Title: DNM1 Dynamin GTPase in Gallus gallus [A0A3Q2U1D7]

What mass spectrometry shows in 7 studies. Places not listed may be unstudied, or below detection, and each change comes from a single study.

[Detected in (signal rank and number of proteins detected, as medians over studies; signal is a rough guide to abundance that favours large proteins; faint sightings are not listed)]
- chondrogenic micromass culture — no. 730 of 5900 (1 study)
- liver — no. 1200 of 5300 (1 study)
- midbrain — no. 1500 of 5800 (1 study)
- DT40 cells — no. 2200 of 5100 (2 studies, 1200 to 3100)
- bursa of Fabricius (Gallus gallus with Reticuloendotheliosis virus) — no. 3100 of 5600 (1 study)

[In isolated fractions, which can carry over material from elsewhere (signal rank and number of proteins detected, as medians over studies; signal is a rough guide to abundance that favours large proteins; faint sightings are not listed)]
- DT40 cells, chromatin — no. 1200 of 5700 (1 study)

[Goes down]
- day 15 vs day 1 of chondrogenic culture — chondrogenic micromass cultures from chicken embryonic limb bud chondroprogenitor cells — 1.6x (n=3)

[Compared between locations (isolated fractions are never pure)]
- migrasomes (collagen) vs cell body — Gallus gallus embryo cells — 1.4x higher (n=3)